## Metabolites identified in vehicle-treated mouse heart slices by positive-mode LC-MS

Slices of mouse heart were given a vehicle (control) treatment, then extracted and analysed by untargeted reversed-phase (C8) liquid chromatography–tandem mass spectrometry in positive ion mode. The wider study concerns carnitine, which carries long-chain fatty acids into mitochondria for oxidation, a pathway the heart relies on heavily for energy. Compounds were named by matching their fragment spectra to reference libraries.

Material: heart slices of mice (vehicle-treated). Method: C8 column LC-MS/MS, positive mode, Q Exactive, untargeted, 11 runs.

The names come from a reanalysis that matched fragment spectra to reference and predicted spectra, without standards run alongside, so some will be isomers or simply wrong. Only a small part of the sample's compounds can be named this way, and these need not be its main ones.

| name | runs identified in |
| --- | --- |
| Arginine | 11/11 |
| Glutamic acid | 10/11 |
| Glutamine | 10/11 |
| CAR 2:0 | 8/11 |
| Pantothenic acid | 8/11 |
| Carnitine | 7/11 |
| Kynurenine | 6/11 |
| Histidine | 5/11 |
| N6-Succinyladenosine | 2/11 |
| Taurine | 2/11 |

Free carnitine and acetylcarnitine (CAR 2:0) both appear, in keeping with the heart's heavy use of fatty acid oxidation. Amino acids such as arginine, glutamate and glutamine also appear, along with the vitamin pantothenic acid, the precursor of coenzyme A. A C8 column retains small polar metabolites poorly, so many common metabolites are expected to go undetected. The 11 replicate runs come from only 3 mice, so they are repeat measurements, not 11 independent animals.